**Sus scrofa BDH1, 3-hydroxybutyrate dehydrogenase 1 [F1SQX8]**

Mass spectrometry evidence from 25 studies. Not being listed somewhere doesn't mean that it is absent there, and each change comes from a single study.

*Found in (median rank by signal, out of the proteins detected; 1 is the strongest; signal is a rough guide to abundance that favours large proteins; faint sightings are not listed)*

• liver; #150 of 3700 (2 studies, 120 to 180)
• left ventricle; #210 of 5000 (1 study)
• right ventricle; #220 of 5000 (1 study)
• heart; #200 of 2400 (1 study)
• heart left ventricle; #240 of 2400 (2 studies, 210 to 280)
• right atrium; #600 of 5200 (1 study)
• cecum; #510 of 3500 (1 study)
• kidney; #520 of 3300 (1 study)
• ileum; #520 of 3300 (1 study)
• stomach fundus; #550 of 2400 (1 study)
• left atrium; #850 of 5200 (1 study)
• lung; #870 of 4600 (1 study)
• skeletal muscle; #770 of 3000 (1 study)
• anterior pituitary cells; #1100 of 6400 (1 study)
• jejunum; #840 of 3500 (1 study)
• artery; #700 of 2100 (1 study)
• duodenum; #930 of 3500 (1 study)
• peripheral blood mononuclear cells; #850 of 2800 (1 study)
• endometrium; #1200 of 5100 (1 study)
• lung; #1400 of 6100 (1 study)
• pituitary gland; #1400 of 6400 (1 study)
• proximal colon; #1000 of 3500 (1 study)
• stomach pylorus; #1300 of 3000 (1 study)
• vocal fold; #970 of 1600 (1 study)
• lung upper lobe; #1300 of 2900 (1 study)
• lung lower lobe; #1400 of 3200 (1 study)
• distal colon; #1500 of 3200 (1 study)
• longissimus dorsi muscle; #2000 of 5100 (1 study)
• pancreas; #2700 of 6500 (2 studies, 1500 to 3900)
• pancreatic ductal organoids; #5100 of 8300 (1 study)

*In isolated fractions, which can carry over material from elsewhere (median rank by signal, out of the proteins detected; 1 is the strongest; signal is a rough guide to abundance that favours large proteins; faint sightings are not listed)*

• liver, microsomes; #180 of 1600 (1 study)
• liver, microsomes; #230 of 1800 (1 study)
• gastric parietal cells, tubulovesicles; #340 of 2400 (1 study)
• gastric parietal cells, stimulation-associated vesicles; #370 of 2400 (1 study)

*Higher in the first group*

• 6 months vs 0 months old, large-body Lijiang pigs, in longissimus dorsi muscle of large-body Lijiang pigs: 1.8-fold (n=3)

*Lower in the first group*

• Duchenne muscular dystrophy model (DMD exon 52 deletion) vs wild type, in skeletal muscle (tibialis cranialis) of 3.5-month-old pigs: 2-fold (n=3)

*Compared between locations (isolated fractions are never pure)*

• left atrium vs left ventricle, in heart tissue biopsies of pigs: 3.9-fold lower (n=3)